## rps1502 – Small ribosomal subunit protein uS19B in Schizosaccharomyces pombe [Q9UTQ6]

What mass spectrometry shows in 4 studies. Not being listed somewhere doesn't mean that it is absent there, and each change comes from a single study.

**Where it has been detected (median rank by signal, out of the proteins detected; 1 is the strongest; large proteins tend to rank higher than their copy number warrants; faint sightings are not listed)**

- cultured cells	no. 160 of 2400 (3 studies, 16 to 720)

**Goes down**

- phosphate-free medium for 12 h vs before starvation — Schizosaccharomyces pombe whole-cell lysates — 8.3×
- phosphate-free medium for 24 h vs before starvation — Schizosaccharomyces pombe whole-cell lysates — 36×